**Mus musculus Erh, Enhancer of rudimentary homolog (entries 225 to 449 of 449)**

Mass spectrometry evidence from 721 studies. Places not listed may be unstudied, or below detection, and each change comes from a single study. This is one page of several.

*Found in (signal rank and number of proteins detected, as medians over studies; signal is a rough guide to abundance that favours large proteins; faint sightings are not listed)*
kidney	#1500 of 5200 (22 studies, middle half 980 to 2100)
frontal cortex	#1600 of 5400 (2 studies, 1400 to 1700)
mixed forebrain culture	#1200 of 3300 (1 study)
oocytes	#1300 of 3600 (3 studies, 420 to 1800)
colon (Mus musculus with Citrobacter rodentium)	#1500 of 4700 (1 study)
liver	#1500 of 4800 (72 studies, middle half 1100 to 2100)
gastric epithelial cells	#1400 of 4400 (1 study)
submandibular gland	#1400 of 3900 (1 study)
LLC cells	#1600 of 5500 (1 study)
striatum	#1600 of 5200 (8 studies, middle half 1200 to 1900)
type II pneumocytes	#900 of 1600 (1 study)
lung fibroblasts	#1900 of 7100 (1 study)
diaphragm	#1800 of 6100 (1 study)
cortical neurons (Mus musculus with West Nile virus)	#1600 of 4800 (1 study)
lung neutrophils	#1500 of 4000 (2 studies, 530 to 2500)
brain	#1700 of 5300 (35 studies, middle half 1100 to 2300)
prefrontal cortex	#1800 of 5600 (4 studies, 1000 to 3500)
cultured microglia	#2000 of 7000 (1 study)
N9 microglia	#1900 of 6300 (1 study)
heart left ventricle	#1600 of 4200 (3 studies, 580 to 3400)
hypothalamus	#1900 of 6000 (7 studies, 910 to 2500)
leukemia stem cells	#1900 of 6100 (2 studies, 1000 to 2800)
left ventricle	#1700 of 4700 (6 studies, 1000 to 2700)
monocytic MDSCs	#1100 of 1900 (1 study)
heart	#1600 of 3900 (27 studies, middle half 1200 to 2000)
sperm	#1600 of 4200 (3 studies, 990 to 3400)
cardiomyocytes	#1900 of 5800 (2 studies, 1400 to 2400)
epididymal white adipose tissue	#1700 of 4800 (5 studies, 630 to 3700)
aorta	#1500 of 3600 (3 studies, 1300 to 1900)
GT1-7 cells	#1600 of 3700 (1 study)
flexor digitorum brevis muscle	#1000 of 1700 (1 study)
cortico-hippocampal neurons	#1600 of 3800 (1 study)
heart infarct border zone	#1400 of 2900 (1 study)
primary hepatocytes	#1800 of 4900 (2 studies, 230 to 3400)
J774A.1 cells	#2000 of 5900 (1 study)
C2C12 cells	#2100 of 6100 (2 studies, 1400 to 2700)
glomeruli	#2600 of 9700 (1 study)
glomerular endothelial cells	#1700 of 4000 (1 study)
spinal cord stem cell cultures	#1900 of 4900 (1 study)
skeletal muscle	#1600 of 3700 (9 studies, middle half 1000 to 1700)
corpus callosum	#2000 of 5100 (2 studies, 1300 to 2700)
C2C12 myoblasts	#1100 of 1700 (1 study)
cultured hippocampal neurons	#1800 of 4400 (1 study)
sciatic nerve	#2100 of 5500 (6 studies, 1200 to 3500)
lung tumor-derived cells	#1300 of 2000 (1 study)
MIN6 cells	#2200 of 5600 (2 studies, 1300 to 3000)
lineage-negative bone marrow cells	#1800 of 4000 (1 study)
primary neurons	#2800 of 9200 (1 study)
cortical astrocytes	#1800 of 3900 (2 studies, 670 to 3000)
urine	#1300 of 2000 (1 study)
embryo head	#2600 of 7400 (1 study)
Purkinje cells	#1600 of 2600 (1 study)
8-cell embryo	#1900 of 3900 (2 studies, 810 to 3000)
Th2 cells	#2600 of 7200 (2 studies, 700 to 4500)
paw skin	#2600 of 6900 (2 studies, 2200 to 2900)
brown adipose tissue	#2300 of 5300 (6 studies, 1100 to 5500)
MPC3 cells	#1600 of 2500 (1 study)
thalamus	#2900 of 8800 (1 study)
dentate gyrus	#2200 of 4700 (1 study)
muscle	#1900 of 3500 (2 studies)
mini-oocytes	#2500 of 6000 (1 study)
spleen B cells	#2600 of 5900 (2 studies, 890 to 4200)
mesangial cells	#2000 of 3500 (1 study)
left atrium	#2500 of 5500 (1 study)
muscle stem cells	#2600 of 5900 (2 studies, 1400 to 3800)
pancreatic cancer organoids	#2500 of 5100 (1 study)
B16 cells	#2600 of 5600 (1 study)
KP-1 cells	#2200 of 3600 (1 study)
podocytes	#2200 of 3500 (1 study)
peripheral nerve	#2000 of 2900 (1 study)
quadriceps muscle	#2100 of 3100 (1 study)
lung adenocarcinoma cells	#2800 of 5500 (1 study)
soleus muscle	#2200 of 3300 (4 studies, 1100 to 3200)
liver endothelial cells	#2500 of 4100 (1 study)
late 2-cell embryo	#2900 of 5200 (2 studies, 2900 to 3000)
T-cell blasts	#2600 of 4100 (1 study)
MII oocytes	#3000 of 5200 (3 studies, 1300 to 3200)
KPK cells	#2500 of 3700 (1 study)
right atrium	#3100 of 5500 (2 studies, 2500 to 3800)
forebrain excitatory neurons	#2900 of 4700 (1 study)
hippocampal graft (Homo sapiens with Mus musculus)	#4100 of 7600 (1 study)
visceral adipose tissue	#3700 of 6300 (2 studies, 1700 to 5800)
subcutaneous adipose tissue	#3700 of 6200 (2 studies, 1600 to 5800)
tenocytes	#4100 of 6200 (1 study)
thoracic aorta	#4700 of 7900 (1 study)

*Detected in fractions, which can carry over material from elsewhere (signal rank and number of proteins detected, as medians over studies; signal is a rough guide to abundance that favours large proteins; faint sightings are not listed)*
Neuro-2a cells, insoluble fraction	#16 of 800 (1 study)
brain, nucleus	#46 of 3100 (1 study)
liver, pericentric heterochromatin	#39 of 2100 (1 study)
liver, nucleus	#50 of 2800 (1 study)
Engelbreth-Holm-Swarm sarcoma, extracellular matrix	#44 of 1600 (1 study)
brain, pericentric heterochromatin	#61 of 2800 (1 study)
pachytene/diplotene/diakinesis spermatocytes, chromatin	#60 of 2000 (1 study)
stem cells, chromatin	#140 of 4300 (1 study)
embryonic stem cells, acid-extracted histones	#75 of 1200 (1 study)
RAW264.7 cells, extracellular vesicles	#67 of 930 (1 study)
embryonic stem cells, nuclear extract	#140 of 3200 (2 studies, 120 to 150)
pluripotent stem cells, chromatin	#200 of 5600 (1 study)
forebrain excitatory neurons, nucleus	#120 of 2100 (1 study)
early differentiated embryonic stem cells, chromatin	#190 of 4200 (1 study)
GT1-7 cells, mitochondria	#180 of 3400 (1 study)
cortical neuron soma, soma	#240 of 5800 (1 study)
embryonic stem cells, chromatin	#200 of 3200 (5 studies, 31 to 1000)
small intestinal epithelial cells, membranes	#300 of 6400 (1 study)
primary neurons, culture medium	#90 of 470 (1 study)
mesothelial cells, membranes	#350 of 6000 (1 study)
epiblast stem cells, chromatin	#290 of 4000 (1 study)
cancer-associated fibroblasts, culture medium	#280 of 3400 (1 study)
embryonic stem cells, nucleus	#320 of 4200 (3 studies, 190 to 850)
prostate dorsolateral lobe, extracellular matrix	#180 of 1200 (1 study)
bone marrow neutrophils, neutrophil extracellular traps	#350 of 4600 (1 study)
bone marrow, cytoplasm	#440 of 7300 (1 study)
embryonic stem cells, mitotic chromosomes	#290 of 3100 (1 study)
iKras PDAC cells, OOPS organic phase	#280 of 2600 (1 study)
dental epithelium, nucleus	#250 of 2000 (1 study)
bone marrow neutrophils, neutrophil extracellular traps (Mus musculus with SFTS virus)	#380 of 4200 (1 study)
C2C12 cells, nucleus	#490 of 5800 (1 study)
embryonic fibroblasts, chromatin gradient fraction 3	#220 of 990 (1 study)
RAW264.7 cells, culture medium	#190 of 680 (1 study)
Neuro-2a cells, soluble fraction	#260 of 1300 (1 study)
kidney, nuclear extract	#630 of 7200 (1 study)
bone marrow, membranes	#730 of 8500 (1 study)
embryonic fibroblasts, culture medium	#390 of 2300 (2 studies, 190 to 580)
testis, 80S ribosomes	#330 of 1400 (1 study)
embryonic fibroblasts, chromatin gradient fraction 4	#430 of 1900 (1 study)
cerebral cortex, cytosol	#940 of 8200 (1 study)
leptotene/zygotene spermatocytes, chromatin	#420 of 1700 (1 study)
mesothelial cells, cytosol	#680 of 4200 (1 study)
GT1-7 cells, light organelle pellet	#640 of 3500 (1 study)
astrocytes, culture medium	#640 of 3400 (1 study)
brain endothelial cells, culture medium	#500 of 2000 (1 study)
splenic dendritic cells, intracellular compartment	#430 of 1500 (1 study)
small intestinal epithelial cells, cytosol	#800 of 4900 (1 study)
liver, membranes	#670 of 3400 (1 study)
cortical cultures, culture medium (Mus musculus with Human alphaherpesvirus 1)	#600 of 2600 (1 study)
neocortex, polysomes	#550 of 2000 (1 study)
iKras PDAC cells, RNA-bound proteins (OOPS interface)	#590 of 2200 (1 study)
embryonic fibroblasts, chromatin gradient fraction 2	#560 of 1900 (1 study)
liver, extracellular matrix	#690 of 2800 (1 study)
liver, nuclear extract	#1100 of 6500 (1 study)
brain microvessels, microvascular fragments	#1300 of 9100 (1 study)
8661 pancreatic cancer cells, culture medium	#700 of 2600 (1 study)
cortical cultures, culture medium	#700 of 2500 (1 study)
embryonic stem cells, cytosol	#820 of 3300 (1 study)
hippocampus, cytosol	#1300 of 7800 (1 study)
lung, nuclear extract	#1300 of 7400 (1 study)
pancreatic cancer cells, culture medium	#790 of 2800 (1 study)
gonadal white adipocytes, culture medium	#1300 of 6900 (1 study)
spinal cord, insoluble fraction	#970 of 3800 (1 study)
E0771 LM2 cells, plasma membrane	#950 of 3300 (1 study)
MH-S cells, extracellular vesicles	#1200 of 4300 (1 study)

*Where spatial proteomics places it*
nucleus, non-chromatin	E14TG2a cells
nucleus	liver

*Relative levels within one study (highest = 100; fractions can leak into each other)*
spleen 100, cerebellum 43, skeletal muscle 41, telencephalon 34, down to liver 25
lung 100, spleen 38, thymus 28
blastocyst 100, MII oocytes 46, morula 45, late 2-cell embryo 42, down to late 1-cell embryo 26
microglia 100, BV-2 cells 20, cultured microglia 3
liver 100, kidney 94, large intestine 75, heart 71, down to spleen 10
dorsal root ganglion 100, paw skin 66, dorsal spinal cord 47, sciatic nerve 27
fractions of neural stem cells: nucleus 100, cytosol 44, whole 43
fractions of 4T1 cells: large extracellular vesicles 100, 2800 g pellet 93, blebbisomes 73, small extracellular vesicles 51, down to motile vesicles 17

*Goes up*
primary B cells from mouse lymph nodes | activated vs naive | 1.9× (n=3)
B cells purified from lymph nodes of adult C57BL/6 mice | anti-IgM (40 h) vs naive | 1.8× (n=3)
B cells purified from lymph nodes of adult C57BL/6 mice | anti-IgM + anti-CD40 (40 h) vs naive | 1.9× (n=3)
B cells purified from lymph nodes of adult C57BL/6 mice | anti-IgM + anti-CD40 + IL-4 (40 h) vs naive | 1.6× (n=3)
blastocysts from C57BL/6J female x PWK/PhJ male mice, cultured in vitro from 8-cell embryos vs full-grown oocytes of C57BL/6J female mice | blastocyst vs full-grown oocyte | 13× (n=2)
CD8 T cells from spleen of mice | Ant2 knockout vs wild type | 1.5× (n=5)
corpus callosum of mice | lysolecithin lesion at 7 dpi vs no injection | 1.6× (n=4)
mouse embryonic fibroblasts and early iPSC colonies during reprogramming with Yamanaka factors | CYLD-deficient vs wild-type, day 3 of reprogramming | 1.7× (n=3)
mouse embryonic fibroblasts and early iPSC colonies during reprogramming with Yamanaka factors | CYLD-deficient vs wild-type, day 4 of reprogramming | 2.4× (n=3)
mouse embryonic fibroblasts and early iPSC colonies during reprogramming with Yamanaka factors | day 3 vs day 0 of reprogramming, CYLD-deficient | 1.6× (n=3)
epididymal visceral white adipose tissue of mice | 4 weeks high-fat diet then 4 weeks chow vs 8 weeks regular chow | 1.5× (n=5)
heart tissue of mice | heterozygous Chchd10 mutant knock-in vs wild type | 1.6× (n=4)
immortalized mouse macrophages with CRISPR MARCKS knockout | LPS (6 h) vs untreated, in MARCKS knockout cells | 1.6× (n=3)
intestinal epithelial cells isolated from the colon of mice | wild-type Citrobacter rodentium infection vs uninfected | 1.5× (n=2)
kidney of adult mice | unilateral ureteral obstruction vs sham operation | 1.7× (n=5)
whole lenses of postnatal day 1 C57BL/6J mice | K6W-Ub transgenic vs wild type, at postnatal day 1 | 1.4× (n=3)
liver of BALB/c nude mice | SEKI melanoma xenograft cachexia vs tumour-free controls, males | 1.3× (n=2)
cultured primary mouse mast cells | IL-4 vs untreated | 1.6× (n=4)
cultured primary mouse mast cells | IgE and IL-4 vs untreated | 1.9× (n=4)
cultured primary mouse mast cells | IgE and IL-33 vs untreated | 1.8× (n=4)
cultured primary mouse mast cells | IL-4 and IL-33 vs untreated | 2.6× (n=4)
cultured primary mouse mast cells | IgE, IL-4 and IL-33 vs untreated | 2.2× (n=4)
oocyte-like cells (mini-oocytes) induced in culture from mouse embryonic stem cells vs fully grown oocytes collected from ovaries of mice | 4F mini-oocytes (day 21) vs in vivo fully grown oocytes | 3.1× (n=3)
oocyte-like cells (mini-oocytes) induced in culture from mouse embryonic stem cells vs fully grown oocytes collected from ovaries of mice | 8F mini-oocytes (day 21) vs in vivo fully grown oocytes | 2.5× (n=3)
mouse NIH-3T3 fibroblasts | valinomycin vs vehicle | 1.7× (n=3)
right ventricle of mice | Pkp2 conditional knockout vs control | 1.5× (n=5)
sciatic nerve of 4-week-old male mice | spared nerve injury vs sham surgery, 14 days after | 1.5× (n=6)
superior mesenteric artery of 14-week-old mice | smooth muscle-specific LRP1 knockout vs wild type | 12× (n=4)

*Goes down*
primary B cells from mouse lymph nodes, activated in culture | LPS + IL-4 stimulation vs naive | 2.2× (n=3)
CD19+ B cells sorted from lymph nodes of adult C57BL/6 mice | LPS and IL-4 (24 h) vs naive | 2.2× (n=3)
splenic CD23+ B cells from mice, purified and stimulated in vitro | TLR9 ligand added vs none, in wild-type B cells stimulated with anti-IgM and anti-CD40 | 1.4× (n=4)
cytoplasmic fraction of bone marrow cells from INR leukemic mice co-cultured with bone marrow endothelial cells | Compound 27 Elovl1 inhibitor (5 days) vs vehicle | 1.5× (n=3)
membrane fraction of bone marrow cells from INR leukemic mice co-cultured with bone marrow endothelial cells | Compound 27 Elovl1 inhibitor (7 days) vs vehicle | 1.8× (n=3)
brain of C57BL/6J mice | 4 weeks vs 1 week of age | 1.6× (n=9)
EpCAM+ colonic epithelial cells sorted from distal colon of C57BL/6 mice | C. rodentium-attached vs non-attached cells, wild-type infection at 6 dpi | 1.3× (n=3)
cultured mouse cells with wild-type ZNG1 | Beng50 vs untreated, wild-type cells | 1.6× (n=4)
cultured mouse cells with mutant ZNG1 vs cultured mouse cells with wild-type ZNG1 | ZNG1 mutant vs wild type, both with Beng50 | 1.9× (n=4)
ribosome-associated proteins enriched by RAPIDASH from mouse E14 embryonic stem cells vs ribosome-containing sucrose cushion pellet from mouse E14 embryonic stem cells | RAPIDASH eluate vs sucrose cushion pellet | 2.4× (n=3)
mouse EPP2 pancreatic cancer cells with doxycycline-induced Cas9 | Ctu1 knockout vs control, both with 50 nM rapamycin | 1.5× (n=5)
mouse EPP2 pancreatic cancer cells with doxycycline-induced Cas9 | Elp3 knockout vs control, both with 50 nM rapamycin | 1.7× (n=5)
neutrophils differentiated from mouse Hoxb8 cells for 4 days vs mouse Hoxb8 cell-derived progenitors, before differentiation | day 4 neutrophils vs day 0 progenitors, control cells | 2.1× (n=3)
kidney of C57BL/6J mice | 4 weeks vs 1 week of age | 2× (n=10)
whole lenses of postnatal day 1 C57BL/6J mice vs whole lenses of embryonic day 15.5 C57BL/6J mice | postnatal day 1 vs embryonic day 15.5, wild type | 1.4× (n=3)
lung tissue of mice | bleomycin vs saline, in Vcan heterozygous mice | 2.7× (n=3)
mouse MH22a hepatoma cells | tirapazamine-resistant subline (kept in 5 µM tirapazamine) vs parental line | 1.4× (n=3)
neocortex lysate of CD-1 mice | E15.5 vs E14 | 1.6× (n=3)
mouse NIH-3T3 fibroblasts | valinomycin with oleic acid vs valinomycin alone | 8.2× (n=3)
oocytes isolated from mouse ovaries | postnatal day 5 vs day 2 | 1.5× (n=6)
oocytes isolated from mouse ovaries | postnatal day 15 vs day 10 | 1.8× (n=6)
oocytes isolated from mouse ovaries | postnatal day 21 vs day 15 | 1.6× (n=6)
pancreatic islets of female mice | beta-cell Vps41 knockout vs floxed control | 1.5× (n=3)
splenic B cells from adult C57BL/6J mice | fluvastatin pre-treatment vs none, both LPS + IL-4 in normal medium | 2.1× (n=4)

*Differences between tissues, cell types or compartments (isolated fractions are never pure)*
extracellular vesicles from mouse 4T1 breast cancer cells | MoVes vs small EVs | 2.6× lower (n=3)
extracellular vesicles from mouse 4T1 breast cancer cells | MoVes vs large EVs | 6× lower (n=3)
Mus musculus | brain capillary fraction vs whole brain lysate | 2.4× higher (n=4)
Mus musculus | isolated brain endothelial cells vs full brain tissue | 3.4× higher (n=4)
Mus musculus synaptic membranes | cerebellum vs hippocampus, males | 4.1× higher (n=4)
Mus musculus | dorsal spinal cord vs dorsal root ganglia | 2.1× lower (n=6)
fractions of E14 mouse embryonic stem cells | nuclear extract vs cytosolic fraction | 6.7× higher (n=2)
Mus musculus nuclear extract | kidney vs liver, ZT4 | 1.8× higher (n=3)
Mus musculus | lung vs kidney | quantified only in lung (n=3)
mouse neural stem cells | nucleus vs whole cell input | 2.3× higher (n=4)
mouse neural stem cells | nucleus vs cytosol | 2.2× higher (n=4)
Mus musculus | outer nuclear layer vs photoreceptor segments, in control mice | 5.1× higher (n=6)
Mus musculus | thymus vs spleen | 1.5× lower (n=3)